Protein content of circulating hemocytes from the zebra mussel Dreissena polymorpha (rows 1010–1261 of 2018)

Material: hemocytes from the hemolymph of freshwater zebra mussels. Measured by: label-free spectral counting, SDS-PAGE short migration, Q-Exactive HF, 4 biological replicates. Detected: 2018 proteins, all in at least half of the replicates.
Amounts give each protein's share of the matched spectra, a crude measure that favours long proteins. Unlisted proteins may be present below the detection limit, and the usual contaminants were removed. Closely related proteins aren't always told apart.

| rank | gene | accession | protein name | abundance (%) |
| --- | --- | --- | --- | --- |
| 1010 | DPMN_090461 | A0A9D4KZR8 | CNH domain-containing protein | 0.018 |
| 1011 | DPMN_033680 | A0A9D4M7G4 | Signal peptidase complex subunit 2 | 0.018 |
| 1012 | DPMN_000298 | A0A9D4MFJ9 | Sema domain-containing protein | 0.018 |
| 1013 | DPMN_093801 | A0A9D4L6F1 | Uncharacterized protein | 0.018 |
| 1014 | DPMN_015284 | A0A9D4S3H6 | Pleckstrin homology domain-containing family F member 2 | 0.018 |
| 1015 | DPMN_089879 | A0A9D4KXU1 | 40S ribosomal protein S12 | 0.018 |
| 1016 | DPMN_177106 | A0A9D4IHI9 | S-methyl-5'-thioadenosine phosphorylase | 0.018 |
| 1017 | DPMN_165369 | A0A9D4IWB7 | Succinate--CoA ligase | 0.018 |
| 1018 | DPMN_040249 | A0A9D4CWC0 | Ubiquitin carboxyl-terminal hydrolase 14 | 0.017 |
| 1019 | DPMN_005634 | A0A9D4MQ12 | Host cell factor Kelch-repeats domain-containing protein | 0.017 |
| 1020 | DPMN_135116 | A0A9D4G1A0 | Programmed cell death protein 10 dimerisation domain-containing protein | 0.017 |
| 1021 | DPMN_101682 | A0A9D4R8J9 | Alpha-soluble NSF attachment protein | 0.017 |
| 1022 | DPMN_035638 | A0A9D4M7N3 | General vesicular transport factor p115 | 0.017 |
| 1023 | DPMN_077637 | A0A9D3YR08 | Apple domain-containing protein | 0.017 |
| 1024 | DPMN_135117 | A0A9D4FYK3 | non-specific serine/threonine protein kinase | 0.017 |
| 1025 | DPMN_143499 | A0A9D4GH85 | Aldehyde dehydrogenase | 0.017 |
| 1026 | DPMN_181086 | A0A9D4DD59 | Uncharacterized protein | 0.017 |
| 1027 | DPMN_041603 | A0A9D4HW75 | Uncharacterized protein | 0.017 |
| 1028 | DPMN_140854 | A0A9D4G8I1 | Sodium/potassium-transporting ATPase subunit beta | 0.017 |
| 1029 | DPMN_174791 | A0A9D4E7T7 | cystathionine gamma-lyase | 0.017 |
| 1030 | DPMN_088642 | A0A9D4KWK6 | Small ribosomal subunit protein uS14 | 0.017 |
| 1031 | DPMN_153369 | A0A9D4FNR9 | Chitin-binding type-4 domain-containing protein | 0.017 |
| 1032 | DPMN_075789 | A0A9D3YL62 | Proteasome subunit alpha type | 0.017 |
| 1033 | DPMN_112863 | A0A9D4KH66 | leucine--tRNA ligase | 0.017 |
| 1034 | DPMN_137529 | A0A9D4G236 | Peptidase M3A/M3B catalytic domain-containing protein | 0.017 |
| 1035 | DPMN_115326 | A0A9D4QTN1 | Cytoplasmic FMR1-interacting protein | 0.017 |
| 1036 | DPMN_099620 | A0A9D4R7E4 | Uncharacterized protein | 0.017 |
| 1037 | DPMN_123810 | A0A9D4GV61 | Ig-like domain-containing protein | 0.017 |
| 1038 | DPMN_026816 | A0A9D4LVX5 | RHD domain-containing protein | 0.017 |
| 1039 | DPMN_145224 | A0A9D4IYL5 | Band 7 domain-containing protein | 0.017 |
| 1040 | DPMN_085264 | A0A9D3YFR2 | VWFD domain-containing protein | 0.017 |
| 1041 | DPMN_182601 | A0A9D4I5J7 | Myosin heavy chain | 0.017 |
| 1042 | DPMN_171111 | A0A9D4IDV7 | Probable D-lactate dehydrogenase, mitochondrial | 0.017 |
| 1043 | DPMN_108714 | A0A9D4K9B6 | Alpha-macroglobulin receptor-binding domain-containing protein | 0.017 |
| 1044 | DPMN_131210 | A0A9D4H466 | Dynamin-like GTPase OPA1, mitochondrial | 0.017 |
| 1045 | DPMN_113837 | A0A9D4QR66 | Uncharacterized protein | 0.016 |
| 1046 | DPMN_125132 | A0A9D4GXP0 | TLDc domain-containing protein | 0.016 |
| 1047 | DPMN_014139 | A0A9D4S2F3 | SAM domain-containing protein | 0.016 |
| 1048 | DPMN_118690 | A0A9D4JLZ0 | Constitutive coactivator of PPAR-gamma-like protein 1 | 0.016 |
| 1049 | DPMN_100209 | A0A9D4LH31 | Small nuclear ribonucleoprotein Sm D3 | 0.016 |
| 1050 | DPMN_159607 | A0A9D4EJC6 | PLAT domain-containing protein | 0.016 |
| 1051 | DPMN_024035 | A0A9D4RBX6 | NADH dehydrogenase [ubiquinone] 1 beta subcomplex subunit 10 | 0.016 |
| 1052 | DPMN_161735 | A0A9D4IRD0 | Beta'-coat protein | 0.016 |
| 1053 | DPMN_181870 | A0A9D4I4T8 | RRM domain-containing protein | 0.016 |
| 1054 | DPMN_177105 | A0A9D4IIQ1 | phenylalanine--tRNA ligase | 0.016 |
| 1055 | DPMN_088791 | A0A9D4KV70 | Serine/arginine-rich splicing factor 5 | 0.016 |
| 1056 | DPMN_012818 | A0A9D4S366 | Uncharacterized protein | 0.016 |
| 1057 | DPMN_001993 | A0A9D4MLZ7 | W2 domain-containing protein | 0.016 |
| 1058 | DPMN_031723 | A0A9D4RIA3 | Probable glycerol kinase | 0.016 |
| 1059 | DPMN_117238 | A0A9D4KQ92 | C2H2-type domain-containing protein | 0.016 |
| 1060 | DPMN_148282 | A0A9D4FBK0 | Vesicle-trafficking protein SEC22b | 0.016 |
| 1061 | DPMN_025763 | A0A9D4LS31 | Uncharacterized protein | 0.016 |
| 1062 | DPMN_113043 | A0A9D4QQB1 | Small ribosomal subunit protein eS17 | 0.016 |
| 1063 | DPMN_101013 | A0A9D4R7Y2 | Translation initiation factor 5A-like N-terminal domain-containing protein | 0.016 |
| 1064 | DPMN_033938 | A0A9D4RKD8 | Cell cycle control protein 50A | 0.016 |
| 1065 | DPMN_023268 | A0A9D4RBL5 | Translocon Sec61/SecY plug domain-containing protein | 0.016 |
| 1066 | DPMN_127515 | A0A9D4JWK0 | Large ribosomal subunit protein eL30 | 0.016 |
| 1067 | DPMN_127737 | A0A9D4H2K2 | Uncharacterized protein | 0.016 |
| 1068 | DPMN_152219 | A0A9D4J7Q0 | Eukaryotic translation initiation factor 3 subunit G | 0.016 |
| 1069 | DPMN_145269 | A0A9D4J0V7 | Secreted protein | 0.016 |
| 1070 | DPMN_053631 | A0A9D4CNQ9 | RuvB-like helicase | 0.016 |
| 1071 | DPMN_112921 | A0A9D4QRC8 | ATPase F1/V1/A1 complex alpha/beta subunit nucleotide-binding domain-containing protein | 0.016 |
| 1072 | DPMN_089141 | A0A9D4KW75 | VASP tetramerisation domain-containing protein | 0.016 |
| 1073 | DPMN_037026 | A0A9D4MCL1 | ADP-ribosylation factor-like protein 6-interacting protein 1 | 0.016 |
| 1074 | DPMN_098889 | A0A9D4R6S2 | Sorting nexin/Vps5-like C-terminal domain-containing protein | 0.016 |
| 1075 | DPMN_182050 | A0A9D4DGE7 | HP domain-containing protein | 0.016 |
| 1076 | DPMN_084088 | A0A9D3YB46 | Tyrosine-protein kinase | 0.016 |
| 1077 | DPMN_007145 | A0A9D4MSR7 | Sulfatase N-terminal domain-containing protein | 0.016 |
| 1078 | DPMN_110236 | A0A9D4KC81 | AAA+ ATPase domain-containing protein | 0.016 |
| 1079 | DPMN_015998 | A0A9D4N8U9 | Ribosomal protein S6 kinase | 0.016 |
| 1080 | DPMN_094803 | A0A9D4R299 | Arpin | 0.016 |
| 1081 | DPMN_089316 | A0A9D4QXB6 | Signal peptidase complex catalytic subunit SEC11 | 0.016 |
| 1082 | DPMN_052658 | A0A9D4HPJ3 | CAAX prenyl protease | 0.016 |
| 1083 | DPMN_005712 | A0A9D4MT96 | 2-aminomuconic semialdehyde dehydrogenase | 0.016 |
| 1084 | DPMN_079460 | A0A9D3YT53 | SH2 domain-containing protein | 0.016 |
| 1085 | DPMN_140667 | A0A9D4G854 | Glutathione synthetase | 0.016 |
| 1086 | A0A9D4GJG0 | A0A9D4GJG0 | N-acyl-aliphatic-L-amino acid amidohydrolase | 0.016 |
| 1087 | DPMN_170007 | A0A9D4DXT4 | Phosphatidylinositol-3-phosphatase SAC1 | 0.016 |
| 1088 | DPMN_143380 | A0A9D4JJM2 | S-formylglutathione hydrolase | 0.016 |
| 1089 | DPMN_027015 | A0A9D4LUG0 | DNA sliding clamp PCNA | 0.016 |
| 1090 | DPMN_097738 | A0A9D4LDU4 | Scavenger receptor class B member 1 | 0.016 |
| 1091 | DPMN_179721 | A0A9D4IJT7 | Casein kinase I isoform alpha | 0.016 |
| 1092 | DPMN_005176 | A0A9D4RWK6 | SEC7 domain-containing protein | 0.016 |
| 1093 | DPMN_096577 | A0A9D4R4L2 | Uncharacterized protein | 0.016 |
| 1094 | DPMN_101704 | A0A9D4LI85 | Uncharacterized protein | 0.016 |
| 1095 | DPMN_005511 | A0A9D4MQI3 | Actin-modulator | 0.016 |
| 1096 | DPMN_015769 | A0A9D4NDG2 | DDHD domain-containing protein | 0.016 |
| 1097 | DPMN_127654 | A0A9D4GY55 | Costars domain-containing protein | 0.015 |
| 1098 | DPMN_162890 | A0A9D4ITY3 | NIPSNAP domain-containing protein | 0.015 |
| 1099 | DPMN_033267 | A0A9D4M6P5 | 40S ribosomal protein S27 | 0.015 |
| 1100 | DPMN_022561 | A0A9D4SBT4 | proton-translocating NAD(P)(+) transhydrogenase | 0.015 |
| 1101 | DPMN_111030 | A0A9D4QNF8 | Galactose-1-phosphate uridylyltransferase | 0.015 |
| 1102 | DPMN_010685 | A0A9D4N2H7 | Malectin domain-containing protein | 0.015 |
| 1103 | DPMN_121112 | A0A9D4JQT1 | UBC core domain-containing protein | 0.015 |
| 1104 | DPMN_103395 | A0A9D4H8D5 | Ubiquitin-activating enzyme E1 C-terminal domain-containing protein | 0.015 |
| 1105 | DPMN_120504 | A0A9D4JS65 | ADP-ribosylation factor | 0.015 |
| 1106 | DPMN_089876 | A0A9D4QYL7 | NADH dehydrogenase [ubiquinone] 1 beta subcomplex subunit 6 | 0.015 |
| 1107 | DPMN_064715 | A0A9D4CCQ2 | DRBM domain-containing protein | 0.015 |
| 1108 | DPMN_014309 | A0A9D4S3C2 | NADP-dependent oxidoreductase domain-containing protein | 0.015 |
| 1109 | DPMN_032399 | A0A9D4RHX6 | B30.2/SPRY domain-containing protein | 0.015 |
| 1110 | DPMN_125826 | A0A9D4JXJ8 | EMC1 first beta-propeller domain-containing protein | 0.015 |
| 1111 | DPMN_072684 | A0A9D4BXR6 | Uncharacterized protein | 0.015 |
| 1112 | DPMN_165679 | A0A9D4EX97 | Phosphatidylinositol 4-kinase type 2 | 0.015 |
| 1113 | DPMN_092180 | A0A9D4L3F9 | Dihydrolipoamide acetyltransferase component of pyruvate dehydrogenase complex | 0.015 |
| 1114 | DPMN_103642 | A0A9D4HBI6 | Branched-chain-amino-acid aminotransferase | 0.015 |
| 1115 | DPMN_174370 | A0A9D4E3A2 | Phosphoinositide phospholipase C | 0.015 |
| 1116 | DPMN_165466 | A0A9D4EWX0 | Uncharacterized protein | 0.015 |
| 1117 | DPMN_014774 | A0A9D4NBL2 | Asparagine synthetase [glutamine-hydrolyzing] | 0.015 |
| 1118 | DPMN_168262 | A0A9D4F637 | Poly [ADP-ribose] polymerase | 0.015 |
| 1119 | DPMN_160153 | A0A9D4INI1 | Serpin domain-containing protein | 0.015 |
| 1120 | DPMN_018331 | A0A9D4NI70 | PH domain-containing protein | 0.015 |
| 1121 | DPMN_026545 | A0A9D4LT55 | cGMP-dependent protein kinase | 0.015 |
| 1122 | DPMN_174406 | A0A9D4E4K2 | PH domain-containing protein | 0.015 |
| 1123 | DPMN_005267 | A0A9D4RWN6 | alpha-L-fucosidase | 0.015 |
| 1124 | DPMN_013538 | A0A9D4S2L9 | SHSP domain-containing protein | 0.015 |
| 1125 | DPMN_050115 | A0A9D4HLY6 | IST1 homolog | 0.015 |
| 1126 | DPMN_027047 | A0A9D4LSC8 | COP9 signalosome complex subunit 4 | 0.015 |
| 1127 | DPMN_163973 | A0A9D4EUZ5 | C1q domain-containing protein | 0.015 |
| 1128 | DPMN_000469 | A0A9D4MFE8 | Uncharacterized protein | 0.015 |
| 1129 | DPMN_178169 | A0A9D4IIF4 | Peptidase C14 caspase domain-containing protein | 0.015 |
| 1130 | DPMN_183120 | A0A9D4DIH0 | Thioredoxin domain-containing protein | 0.015 |
| 1131 | DPMN_011878 | A0A9D4N4H7 | F-BAR domain-containing protein | 0.015 |
| 1132 | DPMN_124131 | A0A9D4GS61 | Mitochondrial 2-oxoglutarate/malate carrier protein | 0.014 |
| 1133 | DPMN_110978 | A0A9D4QNJ0 | Guanine nucleotide-binding protein subunit beta-5 | 0.014 |
| 1134 | DPMN_156160 | A0A9D4FQ72 | Enoyl reductase (ER) domain-containing protein | 0.014 |
| 1135 | DPMN_047657 | A0A9D4D986 | Gelsolin-like domain-containing protein | 0.014 |
| 1136 | DPMN_026691 | A0A9D4RCU4 | Sarcoplasmic calcium-binding protein | 0.014 |
| 1137 | DPMN_078182 | A0A9D3YM83 | Protein kinase domain-containing protein | 0.014 |
| 1138 | DPMN_162102 | A0A9D4EPZ3 | Golgi integral membrane protein 4 | 0.014 |
| 1139 | DPMN_018846 | A0A9D4S6R4 | Uncharacterized protein | 0.014 |
| 1140 | DPMN_029932 | A0A9D4LZK1 | Uncharacterized protein | 0.014 |
| 1141 | DPMN_095851 | A0A9D4L8N8 | Luciferin 4-monooxygenase | 0.014 |
| 1142 | DPMN_103550 | A0A9D4H9Z2 | Ran-GTPase activating protein 1 C-terminal domain-containing protein | 0.014 |
| 1143 | DPMN_084470 | A0A9D3YDV8 | ATPase AAA-type core domain-containing protein | 0.014 |
| 1144 | DPMN_159617 | A0A9D4IQV0 | SAM domain-containing protein | 0.014 |
| 1145 | DPMN_098691 | A0A9D4R5Q7 | TCP-1-eta | 0.014 |
| 1146 | DPMN_076442 | A0A9D3YMD1 | Heat shock protein 70 | 0.014 |
| 1147 | DPMN_007222 | A0A9D4MVU1 | Dynein light chain | 0.014 |
| 1148 | DPMN_105037 | A0A9D4HGB3 | Uncharacterized protein | 0.014 |
| 1149 | DPMN_162895 | A0A9D4EQ76 | SAM-dependent MTase RsmB/NOP-type domain-containing protein | 0.014 |
| 1150 | DPMN_081210 | A0A9D3Y5L1 | SGTA homodimerisation domain-containing protein | 0.014 |
| 1151 | DPMN_110973 | A0A9D4KD14 | Sorting nexin-27 | 0.014 |
| 1152 | DPMN_092186 | A0A9D4R0R0 | NADH dehydrogenase [ubiquinone] iron-sulfur protein 5 | 0.014 |
| 1153 | DPMN_132493 | A0A9D4FTZ2 | Uncharacterized protein | 0.014 |
| 1154 | DPMN_040951 | A0A9D4HVI8 | Prefoldin subunit 3 | 0.014 |
| 1155 | DPMN_150076 | A0A9D4J5Y6 | alpha-L-fucosidase | 0.014 |
| 1156 | DPMN_193791 | A0A9D3Y3Z6 | Uncharacterized protein | 0.014 |
| 1157 | DPMN_097607 | A0A9D4R5W0 | Sushi domain-containing protein | 0.014 |
| 1158 | DPMN_008200 | A0A9D4MVN8 | G protein-coupled receptor kinase | 0.014 |
| 1159 | DPMN_033265 | A0A9D4M5B7 | ADAM10 endopeptidase | 0.014 |
| 1160 | DPMN_032401 | A0A9D4M446 | Uncharacterized protein | 0.014 |
| 1161 | DPMN_156842 | A0A9D4FQK1 | Cathepsin L | 0.014 |
| 1162 | DPMN_183119 | A0A9D4DGM2 | Large ribosomal subunit protein P1 | 0.014 |
| 1163 | DPMN_017970 | A0A9D4S7Y8 | Glutathione S-transferase | 0.014 |
| 1164 | DPMN_056118 | A0A9D4HR79 | MHD domain-containing protein | 0.014 |
| 1165 | DPMN_099108 | A0A9D4LF00 | ADP-ribosylhydrolase ARH1 | 0.014 |
| 1166 | DPMN_148702 | A0A9D4J1S7 | CUE domain-containing protein | 0.014 |
| 1167 | DPMN_005150 | A0A9D4MP44 | Isoleucine--tRNA ligase, cytoplasmic | 0.014 |
| 1168 | DPMN_116821 | A0A9D4KNQ1 | Mitochondria-eating protein C-terminal domain-containing protein | 0.014 |
| 1169 | DPMN_091574 | A0A9D4R036 | MIF4G domain-containing protein | 0.014 |
| 1170 | DPMN_102057 | A0A9D4LKJ9 | CNH domain-containing protein | 0.014 |
| 1171 | DPMN_134260 | A0A9D4FZT3 | Integral membrane protein 2 | 0.014 |
| 1172 | DPMN_084430 | A0A9D3YAR3 | Uncharacterized protein | 0.014 |
| 1173 | DPMN_095402 | A0A9D4L9D6 | 3'(2'),5'-bisphosphate nucleotidase 1 | 0.014 |
| 1174 | DPMN_168722 | A0A9D4IXH9 | SH2 domain-containing protein | 0.014 |
| 1175 | DPMN_013025 | A0A9D4N4K7 | Uncharacterized protein | 0.014 |
| 1176 | DPMN_125933 | A0A9D4JTH9 | Solute carrier family 12 member 9 | 0.014 |
| 1177 | DPMN_034444 | A0A9D4M7J5 | Uncharacterized protein | 0.014 |
| 1178 | DPMN_093686 | A0A9D4R254 | 2-oxoisovalerate dehydrogenase subunit alpha | 0.014 |
| 1179 | DPMN_124192 | A0A9D4GS93 | 26S protease regulatory subunit 7 | 0.014 |
| 1180 | DPMN_042200 | A0A9D4D0E9 | Tr-type G domain-containing protein | 0.014 |
| 1181 | DPMN_170192 | A0A9D4DXX4 | Uncharacterized protein | 0.014 |
| 1182 | DPMN_066706 | A0A9D3YYE7 | Phosphotransferase | 0.013 |
| 1183 | DPMN_178179 | A0A9D4EEP1 | Exocyst complex component 2 | 0.013 |
| 1184 | DPMN_049050 | A0A9D4K2K8 | Tetraspanin | 0.013 |
| 1185 | DPMN_194357 | A0A9D3Y5V2 | E3 ubiquitin-protein ligase CBL | 0.013 |
| 1186 | DPMN_018339 | A0A9D4S916 | Phosphoinositide phospholipase C | 0.013 |
| 1187 | DPMN_099629 | A0A9D4LE94 | Calponin-homology (CH) domain-containing protein | 0.013 |
| 1188 | DPMN_116223 | A0A9D4KNK7 | Signal peptidase complex subunit 3 | 0.013 |
| 1189 | DPMN_152896 | A0A9D4FMR8 | Aminotransferase class I/classII large domain-containing protein | 0.013 |
| 1190 | DPMN_124195 | A0A9D4GT30 | Proteasome subunit beta | 0.013 |
| 1191 | DPMN_095605 | A0A9D4R3Z7 | Son of sevenless | 0.013 |
| 1192 | DPMN_103312 | A0A9D4JZ27 | Microsomal glutathione S-transferase 1 | 0.013 |
| 1193 | DPMN_012012 | A0A9D4N4R2 | LIM zinc-binding domain-containing protein | 0.013 |
| 1194 | DPMN_098472 | A0A9D4LER7 | Dynein associated protein domain-containing protein | 0.013 |
| 1195 | DPMN_134086 | A0A9D4FVL5 | NAD(P)-binding domain-containing protein | 0.013 |
| 1196 | DPMN_008341 | A0A9D4MXW6 | Transmembrane protein | 0.013 |
| 1197 | DPMN_129878 | A0A9D4K0Y2 | Novel STAND NTPase 3 domain-containing protein | 0.013 |
| 1198 | DPMN_170371 | A0A9D4DXQ6 | Sm protein B | 0.013 |
| 1199 | DPMN_127942 | A0A9D4JZN4 | Serine hydroxymethyltransferase | 0.013 |
| 1200 | DPMN_083914 | A0A9D3YDE7 | Protein kinase domain-containing protein | 0.013 |
| 1201 | DPMN_184236 | A0A9D4I4D2 | NACHT domain-containing protein | 0.013 |
| 1202 | DPMN_128305 | A0A9D4JWA4 | EamA domain-containing protein | 0.013 |
| 1203 | DPMN_152383 | A0A9D4FLQ6 | Phosphorylase b kinase regulatory subunit | 0.013 |
| 1204 | DPMN_108949 | A0A9D4K9E2 | UspA domain-containing protein | 0.013 |
| 1205 | DPMN_170479 | A0A9D4DZC3 | 2,4-dienoyl-CoA reductase, mitochondrial | 0.013 |
| 1206 | DPMN_000491 | A0A9D4RRT7 | 3-hydroxyacyl-CoA dehydrogenase type-2 | 0.013 |
| 1207 | DPMN_096337 | A0A9D4R4M7 | Peptidase S9 prolyl oligopeptidase catalytic domain-containing protein | 0.013 |
| 1208 | DPMN_110019 | A0A9D4KBD3 | Arb2 domain-containing protein | 0.013 |
| 1209 | DPMN_000425 | A0A9D4MIZ0 | Protein SEC13 homolog | 0.013 |
| 1210 | DPMN_176534 | A0A9D4E731 | Uncharacterized protein | 0.013 |
| 1211 | DPMN_000798 | A0A9D4RSC7 | Uncharacterized protein | 0.013 |
| 1212 | DPMN_024274 | A0A9D4RC58 | Splicing factor U2AF subunit | 0.013 |
| 1213 | DPMN_165708 | A0A9D4IWW2 | C-terminal-binding protein | 0.013 |
| 1214 | DPMN_134843 | A0A9D4G0U3 | CRAL-TRIO domain-containing protein | 0.013 |
| 1215 | DPMN_175724 | A0A9D4E8P3 | TAR DNA-binding protein 43 | 0.013 |
| 1216 | DPMN_062371 | A0A9D4C9S1 | Solute carrier family 23 member 2 | 0.013 |
| 1217 | DPMN_169314 | A0A9D4J0F5 | FF domain-containing protein | 0.013 |
| 1218 | DPMN_036202 | A0A9D4MA99 | non-specific serine/threonine protein kinase | 0.013 |
| 1219 | DPMN_052383 | A0A9D4CLV6 | ENTH domain-containing protein | 0.013 |
| 1220 | DPMN_176872 | A0A9D4EBV1 | Cytochrome c domain-containing protein | 0.013 |
| 1221 | DPMN_006300 | A0A9D4MV06 | t-SNARE coiled-coil homology domain-containing protein | 0.013 |
| 1222 | DPMN_108608 | A0A9D4QM87 | Uncharacterized protein | 0.013 |
| 1223 | DPMN_131044 | A0A9D4JYY3 | RCC1-like domain-containing protein | 0.013 |
| 1224 | DPMN_185132 | A0A9D4DLL6 | Uncharacterized protein | 0.013 |
| 1225 | DPMN_180020 | A0A9D4EF66 | Clathrin/coatomer adaptor adaptin-like N-terminal domain-containing protein | 0.012 |
| 1226 | DPMN_092318 | A0A9D4R020 | EF-hand domain-containing protein | 0.012 |
| 1227 | DPMN_011978 | A0A9D4S0V5 | Aldehyde dehydrogenase | 0.012 |
| 1228 | DPMN_018212 | A0A9D4NGR0 | Importin subunit alpha | 0.012 |
| 1229 | DPMN_007701 | A0A9D4MWN9 | 1,4-alpha-glucan branching enzyme | 0.012 |
| 1230 | DPMN_045335 | A0A9D4D622 | Cathepsin L | 0.012 |
| 1231 | DPMN_185405 | A0A9D4DKB6 | Ubiquitin-like modifier-activating enzyme 5 | 0.012 |
| 1232 | DPMN_035792 | A0A9D4MBB1 | Uncharacterized protein | 0.012 |
| 1233 | DPMN_134308 | A0A9D4JES6 | SH3 domain-containing protein | 0.012 |
| 1234 | DPMN_004839 | A0A9D4MTE4 | RNA-binding protein 15 | 0.012 |
| 1235 | DPMN_183114 | A0A9D4DH04 | Exocyst complex component Sec6 | 0.012 |
| 1236 | DPMN_119991 | A0A9D4GMN7 | Protein phosphatase 1 regulatory subunit 7 | 0.012 |
| 1237 | DPMN_086647 | A0A9D4KRK1 | Ion transport domain-containing protein | 0.012 |
| 1238 | DPMN_170923 | A0A9D4E0A6 | CUB domain-containing protein | 0.012 |
| 1239 | DPMN_072990 | A0A9D4HA91 | Large ribosomal subunit protein uL10 | 0.012 |
| 1240 | DPMN_062237 | A0A9D4HHL6 | Uncharacterized protein | 0.012 |
| 1241 | DPMN_129490 | A0A9D4JYB0 | AAA+ ATPase domain-containing protein | 0.012 |
| 1242 | DPMN_098470 | A0A9D4LD31 | Dynactin subunit 1 | 0.012 |
| 1243 | DPMN_031706 | A0A9D4M3L8 | Sulfotransferase domain-containing protein | 0.012 |
| 1244 | DPMN_115852 | A0A9D4QU55 | K Homology domain-containing protein | 0.012 |
| 1245 | DPMN_115485 | A0A9D4QTE1 | Hsp70-interacting protein N-terminal domain-containing protein | 0.012 |
| 1246 | DPMN_181014 | A0A9D4I3B1 | Phosphomannomutase | 0.012 |
| 1247 | DPMN_022714 | A0A9D4NPS0 | Alpha-macroglobulin-like TED domain-containing protein | 0.012 |
| 1248 | DPMN_151398 | A0A9D4J2X4 | Choline/carnitine acyltransferase domain-containing protein | 0.012 |
| 1249 | DPMN_137937 | A0A9D4G5N2 | Phosphatidylinositol-specific phospholipase C X domain-containing protein | 0.012 |
| 1250 | DPMN_168913 | A0A9D4F629 | SMC hinge domain-containing protein | 0.012 |
| 1251 | DPMN_007008 | A0A9D4MVQ0 | All-trans-retinol 13,14-reductase | 0.012 |
| 1252 | DPMN_129777 | A0A9D4H6G6 | Methylglutaconyl-CoA hydratase, mitochondrial | 0.012 |
| 1253 | DPMN_090662 | A0A9D4KY49 | Uncharacterized protein | 0.012 |
| 1254 | DPMN_021210 | A0A9D4NMH8 | Clathrin light chain | 0.012 |
| 1255 | DPMN_149451 | A0A9D4J4Q0 | Polyprenal reductase | 0.012 |
| 1256 | DPMN_145835 | A0A9D4F979 | Uncharacterized protein | 0.012 |
| 1257 | DPMN_089264 | A0A9D4KXX3 | Actin | 0.012 |
| 1258 | DPMN_062221 | A0A9D4HJ44 | Di-N-acetylchitobiase | 0.012 |
| 1259 | DPMN_065613 | A0A9D3YSH6 | EF-hand domain-containing protein | 0.012 |
| 1260 | DPMN_029416 | A0A9D4RFG4 | Uncharacterized protein | 0.012 |
| 1261 | DPMN_032545 | A0A9D4M4X2 | small monomeric GTPase | 0.012 |